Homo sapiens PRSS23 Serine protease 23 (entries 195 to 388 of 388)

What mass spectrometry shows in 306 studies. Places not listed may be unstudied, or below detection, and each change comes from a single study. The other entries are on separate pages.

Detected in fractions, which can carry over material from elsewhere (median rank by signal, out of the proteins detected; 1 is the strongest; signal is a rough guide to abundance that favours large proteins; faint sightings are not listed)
amniotic epithelial cells, culture medium  no. 180 of 890 (1 study)
T98G cells, culture medium  no. 130 of 450 (1 study)
cardiac progenitor cells, extracellular vesicles  no. 210 of 1100 (1 study)
MDA-MB-231 cells, exosomes  no. 150 of 530 (1 study)
bone marrow mesenchymal stromal cells, culture medium  no. 300 of 1900 (1 study)
hTERT-RPE1 cells, culture medium  no. 160 of 540 (1 study)
HUVEC, culture medium  no. 390 of 3100 (1 study)
COLO 205 cells, extracellular vesicles  no. 330 of 2100 (1 study)
AsPC-1 cells, culture medium  no. 270 of 1300 (1 study)
dental pulp stem cells, culture medium  no. 370 of 2300 (1 study)
vascular smooth muscle cells, extracellular vesicles  no. 500 of 3900 (1 study)
mesenchymal stromal cells, extracellular vesicles  no. 370 of 2200 (1 study)
PANC-1 cells, culture medium  no. 330 of 1600 (3 studies, 140 to 640)
H2228 cells, culture medium  no. 300 of 1300 (1 study)
Expi293F cells, extracellular vesicles  no. 450 of 2900 (1 study)
endothelial cells, extracellular vesicles  no. 280 of 1100 (1 study)
brain microvascular endothelial cells, extracellular vesicles (Homo sapiens with Escherichia coli)  no. 300 of 1200 (1 study)
NCI-H358 cells in decellularized lung scaffold, extracellular matrix extract (Homo sapiens with Rattus norvegicus)  no. 470 of 3000 (1 study)
breast fibroblasts, extracellular vesicles  no. 300 of 1100 (1 study)
cancer-associated myofibroblasts, culture medium  no. 290 of 1000 (1 study)
cancer-associated fibroblasts, culture medium  no. 570 of 4100 (1 study)
lung cancer cell lines, culture medium  no. 580 of 4100 (1 study)
HEK293 cells, culture medium  no. 460 of 2500 (1 study)
H1975 cells, culture medium  no. 320 of 1200 (1 study)
glioblastoma cells, culture medium  no. 490 of 2400 (1 study)
HEK293T cells, culture medium  no. 400 of 1600 (1 study)
HNSCC cell lines, culture medium  no. 570 of 3000 (1 study)
ARPE-19 cells, extracellular vesicles  no. 430 of 1700 (1 study)
amniotic fluid, extracellular vesicles  no. 680 of 4100 (2 studies, 630 to 720)
Caco-2 cells, culture medium  no. 480 of 2100 (2 studies, 430 to 540)
pancreatic cancer cell lines, culture medium  no. 580 of 2900 (2 studies, 350 to 810)
ASC52telo cells, extracellular vesicles  no. 660 of 3700 (1 study)
HEK293 cells, exported nanoparticle-condensate complexes  no. 600 of 2500 (1 study)
brain microvascular endothelial cells, extracellular vesicles  no. 570 of 2200 (2 studies, 350 to 780)
HEK293T cells, extracellular vesicles  no. 620 of 2500 (1 study)
engineered vascular tissue, ECM-enriched extract (guanidine)  no. 1100 of 7800 (1 study)
SW480 cells, culture medium  no. 990 of 5100 (1 study)
MIA PaCa-2 cells, culture medium  no. 720 of 2600 (1 study)
colorectal cancer cell lines, culture medium  no. 900 of 4100 (1 study)
A549 cells, early endosomes (Homo sapiens with Influenza A virus)  no. 1700 of 7400 (1 study)
fibroblasts, organelles (Homo sapiens with Murine respirovirus)  no. 1700 of 6700 (1 study)

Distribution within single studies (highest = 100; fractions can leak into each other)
central nervous system cancer cell lines 100, thyroid cancer cells 49, soft tissue cancer cell lines 47, biliary tract cancer cell lines 42, down to haematopoietic and lymphoid cancer cell lines 7
HCC1954 cells 100, MCF7 cells 83, BT-549 cells 81, LCC2 cells 48, down to SK-BR-3 cells 22
MCF7 cells 100, HCC38 cells 95, MDA-MB-157 cells 85, HCC1419 cells 61, down to T47D cells 38
MDA-MB-231 cells 100, MDA-MB-453 cells 32, BT-549 cells 31, HCC1937 cells 24, down to SUM185PE cells 12
foreskin fibroblasts 100, embryoid bodies 68, embryonic stem cells 40
foreskin fibroblasts 100, embryoid bodies 74, embryonic stem cells 29
iPSC-derived endothelial cells 100, HUVEC 67, induced pluripotent stem cells 6
fractions of trophectoderm stem cells: extracellular vesicles 100, whole 40, nanovesicles 31
RPE1 cells 100, HCT116 cells 2, U2OS cells 2, HEK293T cells 2
HLE cells 100, HuH-6 cells 78, HLF cells 73, SNU-387 cells 29, down to PLC/PRF/5 cells 2
PANC-1 cells 100, SW1990 cells 22, Panc 10.05 cells 4, AsPC-1 cells 2, down to MIA PaCa-2 cells 2
HLE cells 100, Huh-6 cells 78, HLF cells 72, PH5CH-LTm cells 41, down to PLC/PRF/5 cells 2
NCI-H1437 cells culture medium 100, NCI-H1975 cells culture medium 99, NCI-H23 cells culture medium 4
fractions of MDA-MB-231 cells: small extracellular vesicles 100, large extracellular vesicles 8, blebbisomes 3, motile vesicles 3

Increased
human 1BR3-hTERT immortalized fibroblasts | 6 Gy irradiation (48 h) vs untreated, in PBRM1 knockout cells | 2.6-fold (n=2)
human A375 melanoma cells | gemcitabine plus JNK-IN-8 vs gemcitabine alone | 2.1-fold (n=3)
human A549 cells | PR8 wild-type influenza A virus infection vs mock | 1.6-fold (n=6)
human A549 cells | NS1 G184R vs NS1 G184 virus (dsRNA-binding mutant, F103/M106 background) | 2-fold (n=6)
human A549 lung adenocarcinoma cells | bleomycin (60 ug/mL, 72 h) vs DMSO control | 1.7-fold (n=5)
primary human alveolar type 2 epithelial cells cultured in decellularized human lung slices (newly synthesized proteins) | TGF-β1 (2 ng/ml, days 7-13) vs untreated, both at day 13 | 4.6-fold (n=4)
human ASC/TERT1 adipose-derived mesenchymal stem cells carrying a control shRNA vector | osteogenic induction for 14 days vs growth medium (day 0), control shRNA cells | quantified only in shCtrl day 14 (n=3)
human Calu-3 lung adenocarcinoma cells | alpha variant SARS-CoV-2 (3 days) vs not infected | 1.3-fold (n=3)
human Calu-3 lung adenocarcinoma cells | ancestral SARS-CoV-2 (7 days) vs not infected | 1.5-fold (n=3)
human Calu-3 lung adenocarcinoma cells | alpha variant SARS-CoV-2 (7 days) vs not infected | 1.8-fold (n=3)
human cerebral organoids derived from stem cells | day 25 vs day 0 of differentiation | 2.5-fold (n=4)
human cerebral organoids derived from stem cells | day 43 vs day 0 of differentiation | 2.7-fold (n=4)
human cerebral organoids derived from stem cells | day 70 vs day 0 of differentiation | 2.5-fold (n=4)
human cerebral organoids derived from stem cells | day 120 vs day 0 of differentiation | 2.7-fold (n=4)
extracellular vesicles isolated from the interstitium of human colon tissue | colon tumour vs non-tumour mucosa | 2.9-fold (n=10)
newly synthesized secreted proteins in culture medium of patient-derived colon organoids | microsatellite stable colorectal cancer vs healthy colon | 7.4-fold (n=3)
10-week cortical organoids differentiated from human induced pluripotent stem cells vs human induced pluripotent stem cells (UCLiOO017-A-1 line) | cortical organoids (IDMA medium) vs undifferentiated iPSCs | quantified only in IDMA organoid (n=3)
cultured human cells | STM METTL3 inhibitor vs DMSO | 1.6-fold (n=4)
embryoid bodies differentiated from human H9 embryonic stem cells vs human H9 embryonic stem cells | embryoid body differentiation vs undifferentiated stem cells | 1.7-fold (n=3)
embryoid bodies differentiated from human HS980 embryonic stem cells vs human HS980 embryonic stem cells | embryoid body differentiation vs undifferentiated stem cells | 2.5-fold (n=3)
subcellular fractions of human fibroblast cells | Sendai virus infection vs uninfected | 1.5-fold (n=3)
human fibroblast cells | Sendai virus (6 h) vs uninfected | 1.4-fold (n=2)
human fibroblast cells | Sendai virus (8 h) vs uninfected | 2-fold (n=2)
human HCC827 lung adenocarcinoma cells | gefitinib-resistant HCC827/GR vs parental HCC827 | 2-fold (n=3)
human HFFF-TERT telomerase-immortalised foreskin fibroblasts | heat-inactivated MVA (18 h) vs mock-infected | 2.5-fold (n=2)
secreted proteins in serum-free conditioned medium of human HS-5 bone marrow stromal cells | LYN knockout vs wild type | 8.4-fold (n=3)
human HT-1080 cells | NCGC-6782 (1 µM, 24 h) vs DMSO | 1.7-fold (n=4)
human Huh7 hepatoma cells | 10 mM FAC vs untreated | 2.1-fold (n=4)
human Huh7 hepatoma cells | 10 mM FAC with copper vs untreated | 2.3-fold (n=4)
NP-40-insoluble fraction of human IMR90 lung fibroblasts | replicative senescent vs proliferative | 1.6-fold (n=4)
NP-40-insoluble fraction of human IMR90 lung fibroblasts | replicative senescent vs proliferative, both ATP-supplemented | 1.6-fold (n=4)
total lysate of human IMR90 lung fibroblasts | replicative senescent vs proliferative | 1.6-fold (n=4)
human IMR90 lung fibroblasts | replicative senescence vs proliferative cells | 1.7-fold (n=4)
human IMR90 lung fibroblasts | replicative senescence vs proliferative | 1.6-fold (n=4)
induced hepatocytes differentiated from human iPSCs in culture vs human induced pluripotent stem cells | induced hepatocytes vs iPSCs, both control | quantified only in iHep control (n=5)
human hiPSC-derived Ngn2-induced neurons vs human hiPSCs | Ngn2-induced neurons (18 days) vs hiPSCs | 2.5-fold (n=2)
human iPSC-derived cells carrying doxycycline-inducible NGN2, cultured feeder-free | day 7 of neuronal induction vs undifferentiated iPSCs | quantified only in Day 7 neurons (n=3)
human iPSC-derived cells carrying doxycycline-inducible NGN2, cultured feeder-free | day 14 of neuronal induction vs undifferentiated iPSCs | quantified only in Day 14 neurons (n=3)
decellularized extracellular matrix deposited by iPSC-derived cardiac fibroblasts | pro-fibrotic conditions (no bFGF, higher seeding density) vs control (bFGF) | 4.1-fold (n=3)
human iPSC-derived cardiomyocytes | day 60 vs day 5 of maturation, wild type | 3.5-fold (n=3)
human iPSC-derived cardiomyocytes | day 60 vs day 5 of maturation, cTnC D65A mutant | 16-fold (n=3)
human iPSC-derived endothelial cells vs human induced pluripotent stem cells | iPSC-derived endothelial cells (day 21) vs undifferentiated iPSCs | 17-fold (n=3)
human induced pluripotent stem cells differentiated into keratinocytes in culture | day 17 of differentiation vs day 0 | quantified only in Day 17 (n=5)
human induced pluripotent stem cells differentiated into keratinocytes in culture | passage 0 vs day 17 of differentiation | 1.8-fold (n=5)
human KOLF2.1J iPSCs differentiated into neurons in culture | day 3 of neuronal differentiation vs undifferentiated iPSCs | 2.9-fold (n=5)
human KOLF2.1J iPSCs differentiated into neurons in culture | day 28 of neuronal differentiation vs undifferentiated iPSCs | 2.3-fold (n=5)
human Ff-I01 iPSCs differentiated into hepatocyte-like cells in 2D culture | day 7 of differentiation vs day 0 iPSCs | 4.8-fold (n=3)
human Ff-I01 iPSCs differentiated into hepatocyte-like cells in 2D culture | day 9 of differentiation vs day 0 iPSCs | 5-fold (n=3)
human Ff-I01 iPSCs differentiated into hepatocyte-like cells in 2D culture | day 11 of differentiation vs day 0 iPSCs | 5.1-fold (n=3)
human Ff-I01 iPSCs differentiated into hepatocyte-like cells in 2D culture | day 13 of differentiation vs day 0 iPSCs | 5.8-fold (n=3); this study has 2 more such comparisons
human jejunal enteroids derived from adult stem cells | apical-out suspension culture vs Matrigel culture, both in differentiation medium for 6 days | 3-fold (n=4)
human K029A melanoma cells | pitavastatin (24 h) vs DMSO, in BRAF-inhibitor resistant cells | 3.9-fold (n=3)
human K029A melanoma cells | chronic BRAF-inhibitor resistant vs parental, both DMSO-treated | 5.8-fold (n=3)
chronically BRAF-inhibitor adapted human K029A melanoma cells | pitavastatin (24 h) vs DMSO, in LacZ-expressing cells | 1.3-fold (n=3)
culture medium of human kidney PDGFRβ+ mesenchymal cells | TGF-β1 (72 h) vs untreated | 1.5-fold (n=3)
human MDA-MB-231 breast cancer cells | palbociclib (7 days) vs DMSO, in serum-containing medium | 2.2-fold (n=2)
human MDA-MB-231 breast cancer cells | palbociclib (7 days) vs DMSO, serum-free medium for the last 24 h | 1.7-fold (n=3)
serum-free culture medium of human MDA-MB-231 breast cancer cells | palbociclib (7 days) vs DMSO | 1.5-fold (n=3)
conditioned medium of immortalized Duchenne muscular dystrophy human myotubes | TGFb1 (20 ng/ml, 5 h) vs untreated, both with control siRNA | 7-fold (n=3)
conditioned medium of immortalized Duchenne muscular dystrophy human myotubes | TGFb1 (20 ng/ml, 5 h) vs untreated, both with SETDB1 knockdown | 4.4-fold (n=3)
3D neural stem cell spheroids derived from human SBAD2 iPSCs by neural induction vs human SBAD2 induced pluripotent stem cells | day 21 neural stem cells vs day 0 iPSCs | quantified only in D21 control (n=5)
human ReNcell neural stem cells differentiated into neurons | day 3 vs day 0 of neuronal induction, 2D culture | 1.6-fold (n=2)
human ReNcell neural stem cells differentiated into neurons | day 18 vs day 0 of neuronal induction, 2D culture | 1.5-fold (n=2)
human ReNcell neural stem cells differentiated into neurons | day 3 vs day 0 of neuronal induction, 3D culture | 1.6-fold (n=2)
human ReNcell neural stem cells differentiated into neurons | day 8 vs day 0 of neuronal induction, 3D culture | 2.2-fold (n=2)
human ReNcell neural stem cells differentiated into neurons | day 18 vs day 0 of neuronal induction, 3D culture | 3-fold (n=2)
human pluripotent stem cells differentiating into cerebral organoids | 4 days vs 0 min of differentiation | 3.1-fold (n=4)
human pluripotent stem cells differentiating into cerebral organoids | 8 days vs 0 min of differentiation | 3.9-fold (n=4)
PMA-differentiated human THP-1 macrophages | MVA infection with cytosine arabinoside (12 h) vs mock-infected (12 h) | 1.6-fold (n=2)
small extracellular vesicles from human triple-negative breast cancer cells | chloroquine vs untreated | 1.4-fold (n=3)
human U251 glioblastoma cells under continuous temozolomide treatment | temozolomide for 21 days vs untreated | 3.6-fold (n=5)
human UM-Chor1 chordoma cells expressing Cas9 | TBXT-inhibiting DARPin D4 vs control DARPin E3_5, both with non-targeting sgRNA | 2.8-fold (n=3)
urine of adult people | CKD stage 5 vs healthy controls | 4-fold (n=6)
urine of adult people | CKD stage 5 vs CKD stage 1 | 4.3-fold (n=9)
human WI-38 fibroblast cells | aging vs control | 3-fold

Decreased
human A549 cells | influenza A virus infection (18 h) vs mock | 2.1-fold (n=3)
conditioned medium of human adipocytes differentiated in culture from adipose-derived stem cells | HSL siRNA knockdown vs control GFP siRNA | 2.4-fold (n=8)
primary human brain astrocytes cultured from healthy cortical tissue | SARS-CoV-2 infection vs mock | 1.5-fold (n=3)
primary human brain astrocytes cultured from healthy cortical tissue | HIV-1 and SARS-CoV-2 co-infection vs mock | 1.7-fold (n=3)
concentrated conditioned medium of human bone marrow-derived multipotent stromal cells cultured in serum-free medium | CHIR99021 vs untreated | 1.6-fold (n=4)
concentrated conditioned medium of human bone marrow-derived multipotent stromal cells cultured in serum-free medium | CHIR99021 plus IFN-gamma vs untreated | 1.7-fold (n=4)
brain microvessels isolated from post-mortem human cortex | development group (neonates and infants) vs children and adults | 18-fold (n=10)
cerebrospinal fluid from human patients | subarachnoid hemorrhage vs control | 2.4-fold (n=4)
adipocytes differentiated in culture from stromal vascular fraction cells of human subcutaneous adipose tissue | rosiglitazone vs solvent control | 1.7-fold (n=7)
conditioned medium of human DiFi colorectal cancer cells | 3D bioreactor vs 2D plate culture, exomeres | quantified only in Exomere 2D (n=3)
human DU145 prostate cancer cells | GC7 vs untreated | 1.9-fold (n=3)
patient-derived GNS166 glioma stem cells cultured as adherent neural stem cell cultures | 5 µM FRB44 vs untreated | 2.1-fold (n=4)
patient-derived GNS166 glioma stem cells cultured as adherent neural stem cell cultures | 5 µM FRB56 vs untreated | 1.8-fold (n=4)
human HEK293 cells | BI03058451 (1 µM, 24 h) vs DMSO | 1.9-fold (n=3)
human HEK293 cells | cycloheximide (100 µg/ml, 24 h) vs DMSO | 1.8-fold (n=3)
human HEK293 cells | CC-885 (1 µM, 24 h) vs DMSO | 1.7-fold (n=3)
culture medium of differentiated human HepaRG cells | 10 µM tebufenpyrad vs DMSO solvent control, 8 h | 3.4-fold (n=3)
culture medium of differentiated human HepaRG cells | 10 µM tebufenpyrad vs DMSO solvent control, 24 h | 4.8-fold (n=3)
human HFFF-TERT telomerase-immortalised foreskin fibroblasts | MVA infection (8 h) vs mock-infected | 1.6-fold (n=2)
human HFFF-TERT telomerase-immortalised foreskin fibroblasts | MVA infection (12 h) vs mock-infected | 1.6-fold (n=2)
human HT-1080 cells | PSTK knockout vs wild type | 1.9-fold (n=5)
human HT-1080 cells | PSTK knockout vs wild type, both treated with BSO | 2.5-fold (n=5)
human IMR90 lung fibroblasts | 8 uM Bortezomib (4 h) vs untreated, senescent cells | 2.3-fold (n=4)
human induced pluripotent stem cells 201B7 vs human dermal fibroblasts HDF1388 in culture | iPSC 201B7 vs parental dermal fibroblasts | quantified only in Fibroblasts (n=3)
human JMSU1 bladder cancer cells | erdafitinib-resistant vs parental | 1.8-fold (n=3)
human K029A melanoma cells | pitavastatin plus GGPP vs pitavastatin alone, in BRAF-inhibitor resistant cells | 4-fold (n=3)
human MCF-7 breast cancer cells FACS-sorted from 3D spheroids | co-culture with neural progenitor cells vs spheroids alone | 1.9-fold (n=4)
human MCF7 breast cancer cells | STARD7 shRNA knockdown vs control shRNA | 2.1-fold (n=3)
human NCI-H1944 lung adenocarcinoma cells | IFN-γ (24 h) vs no IFN-γ, both with negative control siRNA | 1.5-fold (n=3)
human NCI-H1944 lung adenocarcinoma cells | IFN-γ (48 h) vs no IFN-γ, both with negative control siRNA | 1.8-fold (n=3)
human NCI-H1944 lung adenocarcinoma cells | IFN-γ (24 h) vs no IFN-γ, both with PTP4A1 siRNA | 1.3-fold (n=3)
human NCI-H1944 lung adenocarcinoma cells | IFN-γ (48 h) vs no IFN-γ, both with PTP4A1 siRNA | 1.6-fold (n=3)
human PANC-1 pancreatic carcinoma cells | vvDD-IL15 vaccinia virus infection vs mock | 1.6-fold (n=4)
human PANC-1 pancreatic carcinoma cells | vvDD-IL2 vaccinia virus infection vs mock | 1.4-fold (n=4)
human PANC-1 pancreatic cancer cells | RMC-7977 (24 h) vs DMSO | 1.6-fold (n=3)
human PANC-1 pancreatic cancer cells | RMC-7977 (168 h) vs DMSO | 1.6-fold (n=3)
pancreatic cells differentiated in vitro from human embryonic stem cell line HUES8 | day 59 duct-like organoids vs day 13 pancreatic progenitors | 2.7-fold (n=3)
patient-derived organoids from metastatic prostate cancer (line B110L) | olaparib plus abiraterone (24 h) vs untreated | 2.4-fold (n=2)
human induced pluripotent stem cell-derived retinal pigment epithelium monolayers | 12 h after enzymatic dissociation vs undissociated monolayer | 1.5-fold (n=3)
in vitro differentiated human SGBS adipocytes | 10 µM TBBPS vs DMSO (4 days) | 1.8-fold (n=4)
in vitro differentiated human SGBS adipocytes | rosiglitazone vs DMSO (8 days) | 1.6-fold (n=3)
in vitro differentiated human SGBS adipocytes | 10 µM TBBPS vs DMSO (8 days) | 1.6-fold (n=4)
human SH-SY5Y neuroblastoma cells | differentiation for 10 days vs undifferentiated, wild type | 6.7-fold (n=3)
human VCaP prostate cancer cells after 2 days in hormone-deprived medium | 1 nM R1881 for 28 h vs DMSO | 1.5-fold (n=3)
tissue-engineered human veins | reconditioning with whole blood vs decellularized | 1.9-fold (n=15)

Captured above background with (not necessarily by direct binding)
streptavidin pull-downs of biotinylated proteins from human ARPE-19 cells stably expressing BirA* fusions | TMEM98-BirA* pull-down vs BirA* alone | 2.4-fold (n=3)
engineered vascular tissues (fibrin-based 3D hydrogels) from primary human aortic smooth muscle cells, deglycosylated | guanidine-extracted ECM-enriched fraction vs tissue lysis buffer soluble fraction | 6.8-fold (n=7)
streptavidin pull-downs of biotinylated proteins from human MRC-5/hTERT lung fibroblasts expressing TurboID fusions | IFNAR1-TurboID vs Lyn11-GFP-TurboID, both with IFN-α2 for 60 min | quantified only in IFNAR1 60 min (n=3)
streptavidin pull-downs of newly synthesized extracellular matrix proteins from human NCI-H358 lung carcinoma cells grown in decellularized rat lung scaffolds | Ac4GalNAz-labelled pull-down vs vehicle (DMSO) pull-down | quantified only in scaffold Ac4GalNAz (n=3)
streptavidin pull-downs of newly synthesized extracellular matrix proteins from human NCI-H358 lung carcinoma cell tumoroids | Ac4GalNAz-labelled pull-down vs vehicle (DMSO) pull-down | quantified only in tumoroid Ac4GalNAz (n=4)
streptavidin pull-downs of biotinylated proteins from human RPE1 cells stably expressing mCherry-p62 | miniTurbo-mCherry-p62 proximity labelling vs mCherry-p62 without miniTurbo | 2.1-fold (n=4)

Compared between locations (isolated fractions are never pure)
Homo sapiens A549 cells | late vs early endosomes, infected without amphotericin B | 1.8-fold lower (n=3)
Homo sapiens | blood outgrowth endothelial cells vs umbilical vein endothelial cells, both untreated | 4-fold higher (n=3)
Homo sapiens culture medium | CAF secretome vs colorectal cancer cell secretome | 1.6-fold higher (n=9)
Homo sapiens cardiac progenitor cells extracellular vesicles | P1 subpopulation vs unfractionated bulk sEVs | 3.6-fold lower (n=4)
small extracellular vesicles from human cardiac progenitor cell cultures, SEC-separated | P1 vs P2 subpopulation | 3.7-fold lower (n=4)
conditioned medium of human DiFi colorectal cancer cells | supermeres vs extracellular vesicle pellet, 2D culture | quantified only in EV pellet 2D (n=3)
Homo sapiens | foreskin fibroblasts vs H9 embryonic stem cells | 2.5-fold higher (n=3)
Homo sapiens | foreskin fibroblasts vs HS980 embryonic stem cells | 3.4-fold higher (n=3)
Homo sapiens | HLE cells vs PH5CH hepatocytes | 5.7-fold higher (n=3)
Homo sapiens | HUVECs vs iPSCs | 11-fold higher (n=3)
extracellular vesicles from human MDA-MB-231 breast cancer cells | MoVes vs small EVs | 34-fold lower (n=3)
Homo sapiens | fibroblast-like synoviocytes vs mesenchymal stromal cells | 13-fold lower (n=5)
Homo sapiens trophectoderm stem cells | extracellular vesicles vs whole cell lysate | 2.7-fold higher (n=6)